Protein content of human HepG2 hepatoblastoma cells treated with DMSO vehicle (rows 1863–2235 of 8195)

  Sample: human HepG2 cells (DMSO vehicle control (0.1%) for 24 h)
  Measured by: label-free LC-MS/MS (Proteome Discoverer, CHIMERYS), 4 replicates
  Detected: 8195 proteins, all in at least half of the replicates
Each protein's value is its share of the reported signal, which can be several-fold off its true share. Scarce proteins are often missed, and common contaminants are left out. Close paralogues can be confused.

HLA class I histocompatibility antigen, A alpha chain (HLA-A) [P04439]: 76 ppm; Cullin-4B (CUL4B) [Q13620]: 76 ppm; Nicotinate-nucleotide pyrophosphorylase [carboxylating] (QPRT) [Q15274]: 76 ppm; Ubiquitin carboxyl-terminal hydrolase 11 (USP11) [P51784]: 76 ppm; Vitamin K epoxide reductase complex subunit 1-like protein 1 (VKORC1L1) [Q8N0U8]: 76 ppm; Retinol dehydrogenase 13 (RDH13) [Q8NBN7]: 76 ppm; Oxaloacetate tautomerase FAHD1, mitochondrial (FAHD1) [Q6P587]: 76 ppm; Protein AATF (AATF) [Q9NY61]: 76 ppm; Large ribosomal subunit protein uL23m (MRPL23) [Q16540]: 76 ppm; Aflatoxin B1 aldehyde reductase member 2 (AKR7A2) [O43488]: 76 ppm; Diacylglycerol O-acyltransferase 1 (DGAT1) [O75907]: 76 ppm; Ran-binding protein 3 (RANBP3) [Q9H6Z4]: 76 ppm; Dephospho-CoA kinase domain-containing protein (DCAKD) [Q8WVC6]: 76 ppm; Integrin beta-5 (ITGB5) [P18084]: 75 ppm; Bromodomain adjacent to zinc finger domain protein 2A (BAZ2A) [Q9UIF9]: 75 ppm; Tensin-3 (TNS3) [Q68CZ2]: 75 ppm; Cytochrome c oxidase assembly factor 3 homolog, mitochondrial (COA3) [Q9Y2R0]: 75 ppm; Peptidyl-prolyl cis-trans isomerase H (PPIH) [O43447]: 75 ppm; ELMO domain-containing protein 2 (ELMOD2) [Q8IZ81]: 75 ppm; RNA-binding protein 34 (RBM34) [P42696]: 75 ppm; SAFB-like transcription modulator (SLTM) [Q9NWH9]: 75 ppm; SPRY domain-containing protein 4 (SPRYD4) [Q8WW59]: 75 ppm; Arylsulfatase L (ARSL) [P51690]: 75 ppm; Holocytochrome c-type synthase (HCCS) [P53701]: 75 ppm; NADH dehydrogenase [ubiquinone] 1 beta subcomplex subunit 5, mitochondrial (NDUFB5) [O43674]: 75 ppm; Clathrin light chain A (CLTA) [P09496]: 75 ppm.
Electrogenic aspartate/glutamate antiporter SLC25A12, mitochondrial (SLC25A12) [O75746]: 75 ppm; Coronin-1B (CORO1B) [Q9BR76]: 75 ppm; Casein kinase I isoform alpha (CSNK1A1) [P48729]: 75 ppm; Brefeldin A-inhibited guanine nucleotide-exchange protein 2 (ARFGEF2) [Q9Y6D5]: 74 ppm; Pre-mRNA-splicing factor SPF27 (BCAS2) [O75934]: 74 ppm; Rho GTPase-activating protein 1 (ARHGAP1) [Q07960]: 74 ppm; Kinesin light chain 1 (KLC1) [Q07866]: 74 ppm; Nucleolar GTP-binding protein 2 (GNL2) [Q13823]: 74 ppm; Chromodomain-helicase-DNA-binding protein 2 (CHD2) [O14647]: 74 ppm; Ribosome assembly protein METTL17, mitochondrial (METTL17) [Q9H7H0]: 74 ppm; Mitotic spindle assembly checkpoint protein MAD1 (MAD1L1) [Q9Y6D9]: 74 ppm; Alpha-1,3-mannosyl-glycoprotein 2-beta-N-acetylglucosaminyltransferase (MGAT1) [P26572]: 74 ppm; Methionine adenosyltransferase 2 subunit beta (MAT2B) [Q9NZL9]: 74 ppm; Cytoplasmic dynein 2 heavy chain 1 (DYNC2H1) [Q8NCM8]: 74 ppm; Probable cysteine--tRNA ligase, mitochondrial (CARS2) [Q9HA77]: 74 ppm; Serine hydroxymethyltransferase, cytosolic (SHMT1) [P34896]: 74 ppm; Transportin-3 (TNPO3) [Q9Y5L0]: 74 ppm; SWI/SNF-related matrix-associated actin-dependent regulator of chromatin subfamily B member 1 (SMARCB1) [Q12824]: 74 ppm; Proteasome subunit alpha type-3 (PSMA3) [P25788]: 74 ppm; Putative divalent cation/proton antiporter TMEM165 (TMEM165) [Q9HC07]: 74 ppm; DnaJ homolog subfamily C member 7 (DNAJC7) [Q99615]: 74 ppm; Armadillo repeat-containing X-linked protein 3 (ARMCX3) [Q9UH62]: 74 ppm; Apolipoprotein L2 (APOL2) [Q9BQE5]: 74 ppm; NAD(P)H-hydrate epimerase (NAXE) [Q8NCW5]: 73 ppm; Talin-2 (TLN2) [Q9Y4G6]: 73 ppm; Geranylgeranyl transferase type-2 subunit alpha (RABGGTA) [Q92696]: 73 ppm.
LEM domain-containing protein 2 (LEMD2) [Q8NC56]: 73 ppm; Heparan sulfate 2-O-sulfotransferase 1 (HS2ST1) [Q7LGA3]: 73 ppm; Proteasome subunit beta type-1 (PSMB1) [P20618]: 73 ppm; Serine/arginine-rich splicing factor 10 (SRSF10) [O75494]: 73 ppm; Beta-galactoside alpha-2,6-sialyltransferase 1 (ST6GAL1) [P15907]: 73 ppm; Protein IWS1 homolog (IWS1) [Q96ST2]: 73 ppm; RCC1-like G exchanging factor-like protein (RCC1L) [Q96I51]: 73 ppm; Putative lipid scramblase CLPTM1 (CLPTM1) [O96005]: 73 ppm; NADH dehydrogenase [ubiquinone] iron-sulfur protein 4, mitochondrial (NDUFS4) [O43181]: 73 ppm; ATP-dependent DNA helicase Q1 (RECQL) [P46063]: 73 ppm; Prospero homeobox protein 1 (PROX1) [Q92786]: 73 ppm; Glutathione hydrolase 1 proenzyme (GGT1) [P19440]: 73 ppm; Endoplasmic reticulum membrane protein complex subunit 7 (EMC7) [Q9NPA0]: 73 ppm; Ceramide synthase 2 (CERS2) [Q96G23]: 73 ppm; Glutamyl-tRNA(Gln) amidotransferase subunit B, mitochondrial (GATB) [O75879]: 73 ppm; Pre-mRNA-splicing factor 38A (PRPF38A) [Q8NAV1]: 73 ppm; Serine/threonine-protein kinase PLK1 (PLK1) [P53350]: 73 ppm; Glutaredoxin-related protein 5, mitochondrial (GLRX5) [Q86SX6]: 73 ppm; Lymphoid-specific helicase (HELLS) [Q9NRZ9]: 72 ppm; Syntaxin-18 (STX18) [Q9P2W9]: 72 ppm; Gelsolin (GSN) [P06396]: 72 ppm; Nucleoporin Nup43 (NUP43) [Q8NFH3]: 72 ppm; S1 RNA-binding domain-containing protein 1 (SRBD1) [Q8N5C6]: 72 ppm; Inosine triphosphate pyrophosphatase (ITPA) [Q9BY32]: 72 ppm; Translocating chain-associated membrane protein 1 (TRAM1) [Q15629]: 72 ppm; Ephrin type-A receptor 2 (EPHA2) [P29317]: 72 ppm.
Collagen alpha-1(XVIII) chain (COL18A1) [P39060]: 72 ppm; Pre-mRNA-processing factor 17 (CDC40) [O60508]: 72 ppm; Proteasome activator complex subunit 4 (PSME4) [Q14997]: 72 ppm; Pre-mRNA-splicing factor CWC22 homolog (CWC22) [Q9HCG8]: 72 ppm; Protein FAM162A (FAM162A) [Q96A26]: 72 ppm; Ribonuclease T2 (RNASET2) [O00584]: 72 ppm; Nucleoporin SEH1 (SEH1L) [Q96EE3]: 72 ppm; DDB1- and CUL4-associated factor 13 (DCAF13) [Q9NV06]: 72 ppm; Protein transport protein Sec16A (SEC16A) [O15027]: 72 ppm; Mitofusin-2 (MFN2) [O95140]: 71 ppm; General transcription and DNA repair factor IIH helicase/translocase subunit XPB (ERCC3) [P19447]: 71 ppm; Queuosine 5'-phosphate N-glycosylase/hydrolase (QNG1) [Q5T6V5]: 71 ppm; Unhealthy ribosome biogenesis protein 2 homolog (URB2) [Q14146]: 71 ppm; Anoctamin-6 (ANO6) [Q4KMQ2]: 71 ppm; Small ribosomal subunit protein bS16m (MRPS16) [Q9Y3D3]: 71 ppm; Signal peptidase complex subunit 1 (SPCS1) [Q9Y6A9]: 71 ppm; ATP-binding cassette sub-family D member 1 (ABCD1) [P33897]: 71 ppm; Inactive tyrosine-protein kinase PEAK1 (PEAK1) [Q9H792]: 71 ppm; Centromere protein F (CENPF) [P49454]: 71 ppm; Large ribosomal subunit protein uL29m (MRPL47) [Q9HD33]: 71 ppm; Set1/Ash2 histone methyltransferase complex subunit ASH2 (ASH2L) [Q9UBL3]: 71 ppm; GRB10-interacting GYF protein 2 (GIGYF2) [Q6Y7W6]: 71 ppm; WD repeat and FYVE domain-containing protein 1 (WDFY1) [Q8IWB7]: 71 ppm; MMS19 nucleotide excision repair protein homolog (MMS19) [Q96T76]: 71 ppm; D-dopachrome decarboxylase (DDT) [P30046]: 71 ppm; FAD-dependent oxidoreductase domain-containing protein 1 (FOXRED1) [Q96CU9]: 71 ppm.
Serpin B6 (SERPINB6) [P35237]: 71 ppm; Ral GTPase-activating protein subunit alpha-1 (RALGAPA1) [Q6GYQ0]: 70 ppm; Kinesin-like protein KIF22 (KIF22) [Q14807]: 70 ppm; Endoplasmic reticulum lectin 1 (ERLEC1) [Q96DZ1]: 70 ppm; NADH dehydrogenase [ubiquinone] 1 alpha subcomplex subunit 11 (NDUFA11) [Q86Y39]: 70 ppm; 3'(2'),5'-bisphosphate nucleotidase 1 (BPNT1) [O95861]: 70 ppm; Protein FAM136A (FAM136A) [Q96C01]: 70 ppm; Serine beta-lactamase-like protein LACTB, mitochondrial (LACTB) [P83111]: 70 ppm; Large ribosomal subunit protein mL41 (MRPL41) [Q8IXM3]: 70 ppm; Anamorsin (CIAPIN1) [Q6FI81]: 70 ppm; ADP-ribosylation factor 6 (ARF6) [P62330]: 70 ppm; ATP-dependent RNA helicase DDX51 (DDX51) [Q8N8A6]: 70 ppm; Alpha-ketoglutarate-dependent dioxygenase FTO (FTO) [Q9C0B1]: 70 ppm; Zinc finger protein 512 (ZNF512) [Q96ME7]: 70 ppm; DNA polymerase subunit gamma-1 (POLG) [P54098]: 70 ppm; Heme oxygenase 1 (HMOX1) [P09601]: 70 ppm; Bifunctional coenzyme A synthase (COASY) [Q13057]: 69 ppm; Protein S100-P (S100P) [P25815]: 69 ppm; DNA ligase 1 (LIG1) [P18858]: 69 ppm; Mitochondrial antiviral-signaling protein (MAVS) [Q7Z434]: 69 ppm; A-kinase anchor protein 9 (AKAP9) [Q99996]: 69 ppm; Methanethiol oxidase (SELENBP1) [Q13228]: 69 ppm; Carbonyl reductase [NADPH] 1 (CBR1) [P16152]: 69 ppm; Cytochrome b-c1 complex subunit 9 (UQCR10) [Q9UDW1]: 69 ppm; Emerin (EMD) [P50402]: 69 ppm; Acidic leucine-rich nuclear phosphoprotein 32 family member E (ANP32E) [Q9BTT0]: 69 ppm.
Rho-related GTP-binding protein RhoB (RHOB) [P62745]: 69 ppm; Sideroflexin-3 (SFXN3) [Q9BWM7]: 68 ppm; Omega-amidase NIT2 (NIT2) [Q9NQR4]: 68 ppm; Reticulon-3 (RTN3) [O95197]: 68 ppm; Small ribosomal subunit protein bS21m (MRPS21) [P82921]: 68 ppm; Pyridoxine-5'-phosphate oxidase (PNPO) [Q9NVS9]: 68 ppm; ATP-binding cassette sub-family F member 2 (ABCF2) [Q9UG63]: 68 ppm; GDP-L-fucose synthase (GFUS) [Q13630]: 68 ppm; ATP-binding cassette sub-family B member 10, mitochondrial (ABCB10) [Q9NRK6]: 68 ppm; SWI/SNF-related matrix-associated actin-dependent regulator of chromatin subfamily D member 1 (SMARCD1) [Q96GM5]: 68 ppm; Cysteine and histidine-rich domain-containing protein 1 (CHORDC1) [Q9UHD1]: 68 ppm; Protein YIPF3 (YIPF3) [Q9GZM5]: 68 ppm; Beta-2-syntrophin (SNTB2) [Q13425]: 68 ppm; Platelet-activating factor acetylhydrolase IB subunit beta (PAFAH1B1) [P43034]: 68 ppm; Phosphatidylinositol-binding clathrin assembly protein (PICALM) [Q13492]: 68 ppm; Glycosyltransferase 8 domain-containing protein 1 (GLT8D1) [Q68CQ7]: 68 ppm; GTP-binding protein 10 (GTPBP10) [A4D1E9]: 68 ppm; Aladin (AAAS) [Q9NRG9]: 68 ppm; Calponin-3 (CNN3) [Q15417]: 68 ppm; CDP-diacylglycerol--inositol 3-phosphatidyltransferase (CDIPT) [O14735]: 68 ppm; Protein MIX23 (MIX23) [Q4VC31]: 68 ppm; SWI/SNF-related matrix-associated actin-dependent regulator of chromatin subfamily D member 2 (SMARCD2) [Q92925]: 68 ppm; CUGBP Elav-like family member 1 (CELF1) [Q92879]: 68 ppm; Cytokine-like nuclear factor N-PAC (GLYR1) [Q49A26]: 68 ppm; Epithelial cell adhesion molecule (EPCAM) [P16422]: 68 ppm; Regulator of microtubule dynamics protein 1 (RMDN1) [Q96DB5]: 68 ppm.
Gem-associated protein 4 (GEMIN4) [P57678]: 68 ppm; ER membrane protein complex subunit 2 (EMC2) [Q15006]: 68 ppm; PRA1 family protein 3 (ARL6IP5) [O75915]: 68 ppm; TATA element modulatory factor (TMF1) [P82094]: 68 ppm; Cytochrome b-c1 complex subunit 7 (UQCRB) [P14927]: 68 ppm; DNA-directed RNA polymerases I, II, and III subunit RPABC1 (POLR2E) [P19388]: 68 ppm; 26S proteasome non-ATPase regulatory subunit 5 (PSMD5) [Q16401]: 67 ppm; Structural maintenance of chromosomes protein 5 (SMC5) [Q8IY18]: 67 ppm; Nuclear pore glycoprotein p62 (NUP62) [P37198]: 67 ppm; Sorbin and SH3 domain-containing protein 1 (SORBS1) [Q9BX66]: 67 ppm; Dehydrogenase/reductase SDR family member 7B (DHRS7B) [Q6IAN0]: 67 ppm; Sorting nexin-3 (SNX3) [O60493]: 67 ppm; RNA-binding protein 12B (RBM12B) [Q8IXT5]: 67 ppm; Serine-protein kinase ATM (ATM) [Q13315]: 67 ppm; Glypican-6 (GPC6) [Q9Y625]: 67 ppm; Nucleolysin TIAR (TIAL1) [Q01085]: 67 ppm; U3 small nucleolar RNA-associated protein 18 homolog (UTP18) [Q9Y5J1]: 67 ppm; Golgi-resident adenosine 3',5'-bisphosphate 3'-phosphatase (BPNT2) [Q9NX62]: 67 ppm; Myosin phosphatase Rho-interacting protein (MPRIP) [Q6WCQ1]: 67 ppm; Large ribosomal subunit protein uL3m (MRPL3) [P09001]: 67 ppm; Conserved oligomeric Golgi complex subunit 7 (COG7) [P83436]: 66 ppm; Fructosamine-3-kinase (FN3K) [Q9H479]: 66 ppm; Chromosome alignment-maintaining phosphoprotein 1 (CHAMP1) [Q96JM3]: 66 ppm; Inner nuclear membrane protein Man1 (LEMD3) [Q9Y2U8]: 66 ppm; Serine/arginine repetitive matrix protein 1 (SRRM1) [Q8IYB3]: 66 ppm; Mitochondrial glutamate carrier 1 (SLC25A22) [Q9H936]: 66 ppm.
F-box only protein 22 (FBXO22) [Q8NEZ5]: 66 ppm; D-beta-hydroxybutyrate dehydrogenase, mitochondrial (BDH1) [Q02338]: 66 ppm; Protein kish-A (TMEM167A) [Q8TBQ9]: 66 ppm; Anaphase-promoting complex subunit 1 (ANAPC1) [Q9H1A4]: 66 ppm; Polypeptide N-acetylgalactosaminyltransferase 1 (GALNT1) [Q10472]: 66 ppm; Large ribosomal subunit protein uL14m (MRPL14) [Q6P1L8]: 66 ppm; Liprin-beta-1 (PPFIBP1) [Q86W92]: 66 ppm; Ubiquitin-associated protein 2-like (UBAP2L) [Q14157]: 66 ppm; Protein PALS2 (PALS2) [Q9NZW5]: 66 ppm; Methylglutaconyl-CoA hydratase, mitochondrial (AUH) [Q13825]: 66 ppm; Nicastrin (NCSTN) [Q92542]: 66 ppm; Cap-specific mRNA (nucleoside-2'-O-)-methyltransferase 1 (CMTR1) [Q8N1G2]: 66 ppm; Pre-B-cell leukemia transcription factor-interacting protein 1 (PBXIP1) [Q96AQ6]: 65 ppm; U3 small nucleolar ribonucleoprotein protein IMP3 (IMP3) [Q9NV31]: 65 ppm; Hepatoma-derived growth factor-related protein 2 (HDGFL2) [Q7Z4V5]: 65 ppm; Sodium-dependent multivitamin transporter (SLC5A6) [Q9Y289]: 65 ppm; DNA damage-binding protein 2 (DDB2) [Q92466]: 65 ppm; Torsin-1A-interacting protein 2 (TOR1AIP2) [Q8NFQ8]: 65 ppm; THUMP domain-containing protein 1 (THUMPD1) [Q9NXG2]: 65 ppm; Beta-mannosidase (MANBA) [O00462]: 65 ppm; Serine/threonine-protein phosphatase CPPED1 (CPPED1) [Q9BRF8]: 65 ppm; ATP-binding cassette sub-family B member 6 (ABCB6) [Q9NP58]: 65 ppm; Tether containing UBX domain for GLUT4 (ASPSCR1) [Q9BZE9]: 65 ppm; Methionine aminopeptidase 1 (METAP1) [P53582]: 65 ppm; Cytochrome P450 2W1 (CYP2W1) [Q8TAV3]: 65 ppm; CD2-associated protein (CD2AP) [Q9Y5K6]: 65 ppm.
Neuroligin-2 (NLGN2) [Q8NFZ4]: 65 ppm; Regulator of microtubule dynamics protein 3 (RMDN3) [Q96TC7]: 65 ppm; Ubiquitin-protein ligase E3A (UBE3A) [Q05086]: 65 ppm; Choline/ethanolaminephosphotransferase 1 (CEPT1) [Q9Y6K0]: 65 ppm; RNA-binding protein 6 (RBM6) [P78332]: 65 ppm; Plakophilin-3 (PKP3) [Q9Y446]: 65 ppm; DNA-directed RNA polymerase I subunit RPA2 (POLR1B) [Q9H9Y6]: 64 ppm; CCN family member 2 (CCN2) [P29279]: 64 ppm; Cullin-2 (CUL2) [Q13617]: 64 ppm; Elongin-C (ELOC) [Q15369]: 64 ppm; NADH dehydrogenase [ubiquinone] iron-sulfur protein 8, mitochondrial (NDUFS8) [O00217]: 64 ppm; Golgin subfamily A member 5 (GOLGA5) [Q8TBA6]: 64 ppm; Myelin protein zero-like protein 1 (MPZL1) [O95297]: 64 ppm; Adenosine kinase (ADK) [P55263]: 64 ppm; Protein lin-7 homolog C (LIN7C) [Q9NUP9]: 64 ppm; Tropomodulin-3 (TMOD3) [Q9NYL9]: 64 ppm; E3 ubiquitin-protein ligase HECTD1 (HECTD1) [Q9ULT8]: 64 ppm; Protein PRRC2A (PRRC2A) [P48634]: 64 ppm; Membrane cofactor protein (CD46) [P15529]: 64 ppm; Acyl-protein thioesterase 2 (LYPLA2) [O95372]: 64 ppm; Malonate--CoA ligase ACSF3, mitochondrial (ACSF3) [Q4G176]: 64 ppm; Heme oxygenase 2 (HMOX2) [P30519]: 64 ppm; Disco-interacting protein 2 homolog B (DIP2B) [Q9P265]: 64 ppm; Protein transport protein Sec24B (SEC24B) [O95487]: 64 ppm; Cyclin-K (CCNK) [O75909]: 64 ppm; Golgi integral membrane protein 4 (GOLIM4) [O00461]: 64 ppm.
Sorbin and SH3 domain-containing protein 2 (SORBS2) [O94875]: 64 ppm; Histone-arginine methyltransferase CARM1 (CARM1) [Q86X55]: 63 ppm; Serine/threonine-protein kinase OSR1 (OXSR1) [O95747]: 63 ppm; Protein O-glucosyltransferase 3 (POGLUT3) [Q7Z4H8]: 63 ppm; Small COPII coat GTPase SAR1A (SAR1A) [Q9NR31]: 63 ppm; NudC domain-containing protein 1 (NUDCD1) [Q96RS6]: 63 ppm; RNA-binding protein Musashi homolog 2 (MSI2) [Q96DH6]: 63 ppm; Dolichyl-phosphate beta-glucosyltransferase (ALG5) [Q9Y673]: 63 ppm; Ubiquitin carboxyl-terminal hydrolase 9X (USP9X) [Q93008]: 63 ppm; Cysteine--tRNA ligase, cytoplasmic (CARS1) [P49589]: 63 ppm; PDZ and LIM domain protein 5 (PDLIM5) [Q96HC4]: 63 ppm; Secretory carrier-associated membrane protein 3 (SCAMP3) [O14828]: 63 ppm; SWI/SNF-related matrix-associated actin-dependent regulator of chromatin subfamily E member 1 (SMARCE1) [Q969G3]: 63 ppm; Rab3 GTPase-activating protein non-catalytic subunit (RAB3GAP2) [Q9H2M9]: 63 ppm; Ras-related protein Rab-4A (RAB4A) [P20338]: 63 ppm; U3 small nucleolar RNA-associated protein 25 homolog (UTP25) [Q68CQ4]: 63 ppm; U6 snRNA-associated Sm-like protein LSm6 (LSM6) [P62312]: 63 ppm; Protein MAK16 homolog (MAK16) [Q9BXY0]: 63 ppm; Pre-mRNA 3'-end-processing factor FIP1 (FIP1L1) [Q6UN15]: 63 ppm; Ubiquitin carboxyl-terminal hydrolase 47 (USP47) [Q96K76]: 63 ppm; Fragile X messenger ribonucleoprotein 1 (FMR1) [Q06787]: 63 ppm; Serine/threonine-protein kinase VRK1 (VRK1) [Q99986]: 62 ppm; E3 ubiquitin-protein ligase CHIP (STUB1) [Q9UNE7]: 62 ppm; Large ribosomal subunit protein mL40 (MRPL40) [Q9NQ50]: 62 ppm; Translation initiation factor eIF2B subunit alpha (EIF2B1) [Q14232]: 62 ppm; Ceruloplasmin (CP) [P00450]: 62 ppm.
Ubiquitin carboxyl-terminal hydrolase isozyme L3 (UCHL3) [P15374]: 62 ppm; Scaffold protein ILK (ILK) [Q13418]: 62 ppm; Transcription elongation factor A protein 3 (TCEA3) [O75764]: 62 ppm; Autophagy-related protein 9A (ATG9A) [Q7Z3C6]: 62 ppm; Guanine nucleotide-binding protein-like 1 (GNL1) [P36915]: 62 ppm; Sorting nexin-9 (SNX9) [Q9Y5X1]: 62 ppm; NADH dehydrogenase [ubiquinone] 1 beta subcomplex subunit 9 (NDUFB9) [Q9Y6M9]: 62 ppm; Serine/threonine-protein kinase MRCK beta (CDC42BPB) [Q9Y5S2]: 62 ppm; Zinc finger CCHC domain-containing protein 8 (ZCCHC8) [Q6NZY4]: 61 ppm; Splicing factor C9orf78 (C9orf78) [Q9NZ63]: 61 ppm; Septin-11 (SEPTIN11) [Q9NVA2]: 61 ppm; Ras-related protein Rab-1B (RAB1B) [Q9H0U4]: 61 ppm; ATP-dependent RNA helicase DDX39A (DDX39A) [O00148]: 61 ppm; Ras-related protein Ral-A (RALA) [P11233]: 61 ppm; Selenocysteine-specific elongation factor (EEFSEC) [P57772]: 61 ppm; Probable ATP-dependent RNA helicase DDX28 (DDX28) [Q9NUL7]: 61 ppm; Thioredoxin, mitochondrial (TXN2) [Q99757]: 61 ppm; Iron-sulfur cluster assembly factor IBA57, mitochondrial (IBA57) [Q5T440]: 61 ppm; Acireductone dioxygenase (ADI1) [Q9BV57]: 61 ppm; Phytanoyl-CoA hydroxylase-interacting protein-like (PHYHIPL) [Q96FC7]: 61 ppm; T-complex protein 1 subunit zeta-2 (CCT6B) [Q92526]: 61 ppm; Protein SCO1 homolog, mitochondrial (SCO1) [O75880]: 61 ppm; Argininosuccinate lyase (ASL) [P04424]: 61 ppm; Pigment epithelium-derived factor (SERPINF1) [P36955]: 61 ppm; GRIP and coiled-coil domain-containing protein 2 (GCC2) [Q8IWJ2]: 61 ppm; La-related protein 4 (LARP4) [Q71RC2]: 61 ppm.
Small glutamine-rich tetratricopeptide repeat-containing protein alpha (SGTA) [O43765]: 61 ppm; Ubiquitin-conjugating enzyme E2 A (UBE2A) [P49459]: 61 ppm; Y-box-binding protein 3 (YBX3) [P16989]: 61 ppm; Choline-phosphate cytidylyltransferase A (PCYT1A) [P49585]: 61 ppm; Ras-related protein Rab-1A (RAB1A) [P62820]: 61 ppm; Ribosomal RNA-processing protein 8 (RRP8) [O43159]: 61 ppm; Leucyl-cystinyl aminopeptidase (LNPEP) [Q9UIQ6]: 61 ppm; Transcriptional regulator ATRX (ATRX) [P46100]: 60 ppm; Wings apart-like protein homolog (WAPL) [Q7Z5K2]: 60 ppm; Serine hydrolase BPHL (BPHL) [Q86WA6]: 60 ppm; STE20-like serine/threonine-protein kinase (SLK) [Q9H2G2]: 60 ppm; Carbonic anhydrase 5A, mitochondrial (CA5A) [P35218]: 60 ppm; Mitochondrial tRNA methylthiotransferase CDK5RAP1 (CDK5RAP1) [Q96SZ6]: 60 ppm; Protein PRRC1 (PRRC1) [Q96M27]: 60 ppm; 5-oxoprolinase (OPLAH) [O14841]: 60 ppm; Solute carrier family 12 member 4 (SLC12A4) [Q9UP95]: 60 ppm; General transcription factor 3C polypeptide 5 (GTF3C5) [Q9Y5Q8]: 60 ppm; Translation initiation factor IF-2, mitochondrial (MTIF2) [P46199]: 60 ppm; AH receptor-interacting protein (AIP) [O00170]: 60 ppm; Superkiller complex protein 2 (SKIC2) [Q15477]: 60 ppm; N-acetylglucosamine-1-phosphodiester alpha-N-acetylglucosaminidase (NAGPA) [Q9UK23]: 60 ppm; Threonylcarbamoyladenosine tRNA methylthiotransferase (CDKAL1) [Q5VV42]: 60 ppm; Serine palmitoyltransferase 2 (SPTLC2) [O15270]: 60 ppm; Nucleoside diphosphate kinase B (NME2) [P22392]: 60 ppm; ATP-dependent RNA helicase DDX55 (DDX55) [Q8NHQ9]: 60 ppm; Coilin (COIL) [P38432]: 60 ppm.
U6 snRNA-associated Sm-like protein LSm2 (LSM2) [Q9Y333]: 60 ppm; Remodeling and spacing factor 1 (RSF1) [Q96T23]: 60 ppm; Chromobox protein homolog 5 (CBX5) [P45973]: 60 ppm; Cytochrome c oxidase subunit 7C, mitochondrial (COX7C) [P15954]: 59 ppm; Zinc finger Ran-binding domain-containing protein 2 (ZRANB2) [O95218]: 59 ppm; NADH dehydrogenase [ubiquinone] 1 alpha subcomplex assembly factor 4 (NDUFAF4) [Q9P032]: 59 ppm; RING-type E3 ubiquitin-protein ligase PPIL2 (PPIL2) [Q13356]: 59 ppm; Nuclear inhibitor of protein phosphatase 1 (PPP1R8) [Q12972]: 59 ppm; Ephrin type-B receptor 4 (EPHB4) [P54760]: 59 ppm; Putative GTP-binding protein 6 (GTPBP6) [O43824]: 59 ppm; Hypoxanthine-guanine phosphoribosyltransferase (HPRT1) [P00492]: 59 ppm; Lysosomal alpha-mannosidase (MAN2B1) [O00754]: 59 ppm; Rho GTPase-activating protein 17 (ARHGAP17) [Q68EM7]: 59 ppm; GPI-anchor transamidase (PIGK) [Q92643]: 59 ppm; Phosphatidylinositol 4-kinase alpha (PI4KA) [P42356]: 59 ppm; Protein PBDC1 (PBDC1) [Q9BVG4]: 59 ppm; SWI/SNF complex subunit SMARCC2 (SMARCC2) [Q8TAQ2]: 59 ppm; ER membrane protein complex subunit 3 (EMC3) [Q9P0I2]: 59 ppm; Dual specificity protein phosphatase 9 (DUSP9) [Q99956]: 59 ppm; Epidermal growth factor receptor substrate 15-like 1 (EPS15L1) [Q9UBC2]: 59 ppm; Tubulin-folding cofactor B (TBCB) [Q99426]: 59 ppm; Gamma-enolase (ENO2) [P09104]: 59 ppm; PH-interacting protein (PHIP) [Q8WWQ0]: 59 ppm; Histone-lysine N-methyltransferase SETD1A (SETD1A) [O15047]: 59 ppm; Protein sel-1 homolog 1 (SEL1L) [Q9UBV2]: 59 ppm; Long-chain-fatty-acid--CoA ligase 1 (ACSL1) [P33121]: 59 ppm.
Syntaxin-binding protein 2 (STXBP2) [Q15833]: 59 ppm; Cilia- and flagella-associated protein 20 (CFAP20) [Q9Y6A4]: 59 ppm; Kinesin-like protein KIF11 (KIF11) [P52732]: 59 ppm; Ufm1-specific protease 2 (UFSP2) [Q9NUQ7]: 59 ppm; 2-oxoisovalerate dehydrogenase subunit alpha, mitochondrial (BCKDHA) [P12694]: 59 ppm; 1,4-alpha-glucan-branching enzyme (GBE1) [Q04446]: 59 ppm; Na(+)/H(+) exchange regulatory cofactor NHE-RF3 (PDZK1) [Q5T2W1]: 59 ppm; Small ribosomal subunit protein bS6m (MRPS6) [P82932]: 59 ppm; Transcriptional repressor CTCF (CTCF) [P49711]: 59 ppm; Aspartyl aminopeptidase (DNPEP) [Q9ULA0]: 59 ppm; Ubiquitin conjugation factor E4 A (UBE4A) [Q14139]: 58 ppm; Oxysterol-binding protein-related protein 8 (OSBPL8) [Q9BZF1]: 58 ppm; Frataxin, mitochondrial (FXN) [Q16595]: 58 ppm; Endoplasmic reticulum aminopeptidase 2 (ERAP2) [Q6P179]: 58 ppm; Transcription termination factor 3, mitochondrial (MTERF3) [Q96E29]: 58 ppm; Ubiquitin recognition factor in ER-associated degradation protein 1 (UFD1) [Q92890]: 58 ppm; Ferrochelatase, mitochondrial (FECH) [P22830]: 58 ppm; Polynucleotide 5'-hydroxyl-kinase NOL9 (NOL9) [Q5SY16]: 58 ppm; Rho guanine nucleotide exchange factor 40 (ARHGEF40) [Q8TER5]: 58 ppm; Glycogen debranching enzyme (AGL) [P35573]: 58 ppm; Serine protease HTRA2, mitochondrial (HTRA2) [O43464]: 58 ppm; Mitochondrial fission process protein 1 (MTFP1) [Q9UDX5]: 58 ppm; Alpha-taxilin (TXLNA) [P40222]: 58 ppm; Gephyrin (GPHN) [Q9NQX3]: 58 ppm; Small ribosomal subunit protein uS10m (MRPS10) [P82664]: 58 ppm; Vacuolar protein sorting-associated protein 29 (VPS29) [Q9UBQ0]: 58 ppm.
Conserved oligomeric Golgi complex subunit 4 (COG4) [Q9H9E3]: 58 ppm; Rho guanine nucleotide exchange factor 1 (ARHGEF1) [Q92888]: 58 ppm; Cell cycle control protein 50A (TMEM30A) [Q9NV96]: 58 ppm; Mitotic spindle assembly checkpoint protein MAD2A (MAD2L1) [Q13257]: 58 ppm; Serpin B9 (SERPINB9) [P50453]: 58 ppm; NADH dehydrogenase [ubiquinone] 1 alpha subcomplex subunit 2 (NDUFA2) [O43678]: 58 ppm; Ubiquitin carboxyl-terminal hydrolase 24 (USP24) [Q9UPU5]: 58 ppm; Beta-arrestin-1 (ARRB1) [P49407]: 58 ppm; Small ribosomal subunit protein uS14m (MRPS14) [O60783]: 58 ppm.